Slc27a3 (long-chain-fatty-acid--CoA ligase) in Rattus norvegicus

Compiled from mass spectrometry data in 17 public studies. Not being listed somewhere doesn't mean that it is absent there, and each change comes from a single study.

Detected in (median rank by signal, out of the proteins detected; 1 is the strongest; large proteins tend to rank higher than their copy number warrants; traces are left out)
  oligodendrocyte precursor cells  no. 1200 of 3400 (1 study)
  heart primordium  no. 1900 of 7200 (1 study)
  cardiac fibroblasts  no. 1200 of 2800 (1 study)
  Sertoli cells  no. 1600 of 4400 (1 study)
  spinal cord  no. 2100 of 6700 (2 studies, 2000 to 2200)
  ovary  no. 1300 of 2400 (1 study)
  primitive heart tube  no. 2300 of 7100 (1 study)
  spermatocytes  no. 2200 of 4300 (1 study)
  astrocytes  no. 2200 of 3700 (1 study)
  spermatids  no. 2600 of 4200 (1 study)
  skeletal muscle  no. 2400 of 3400 (1 study)
  trigeminal ganglion  no. 3000 of 4800 (1 study)
  cortical neurons  no. 3100 of 4700 (1 study)
  cardiomyocytes  no. 3400 of 5500 (1 study)
  hippocampus  no. 4300 of 8500 (2 studies, 3800 to 4700)
  bone marrow mesenchymal stromal cells  no. 4000 of 7300 (1 study)

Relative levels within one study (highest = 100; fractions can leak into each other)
  testis 100, skeletal muscle 59, lung 6

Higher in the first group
  Tbx18 transduction vs GFP transduction — neonatal rat ventricular myocytes in culture — 1.6x (n=5)

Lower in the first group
  3 days of differentiation vs undifferentiated myoblasts — membrane-enriched fraction of rat L6 myoblast cell line differentiated into myotubes — 1.3x (n=3)
  7-day myotubes vs undifferentiated myoblasts — membrane-enriched fraction of rat L6 myoblast cell line differentiated into myotubes — 1.7x (n=3)

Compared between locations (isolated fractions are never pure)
  cardiac fibroblasts vs cardiomyocytes — Rattus norvegicus — quantified only in fibroblasts (n=3)
  testis vs kidney — Rattus norvegicus — quantified only in testis (n=4)